TG 18:2_32:3

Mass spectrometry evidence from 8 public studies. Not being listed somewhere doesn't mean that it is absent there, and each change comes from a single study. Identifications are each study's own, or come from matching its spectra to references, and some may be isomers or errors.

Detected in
  blood plasma (Homo sapiens)  3 studies
  blood serum (Homo sapiens)  1 study
  umbilical cord blood plasma (Homo sapiens)  1 study
  liver (Mus musculus)  1 study
  white adipose tissue (Myotis lucifugus)  1 study

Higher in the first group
  bone marrow-derived macrophages from male C57BL/6J mice; TLR4 ligand (48 h) vs no ligand, both preloaded with acetylated LDL: quantified only in TLR4 + AcLDL (n=4)
  bone marrow-derived macrophages from male C57BL/6J mice; TLR7 ligand (48 h) vs no ligand, both preloaded with acetylated LDL: quantified only in TLR7 + AcLDL (n=4)

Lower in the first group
  liver of adult male mice; chronic 10% CCl4 vs olive oil control: 2.8× (n=6)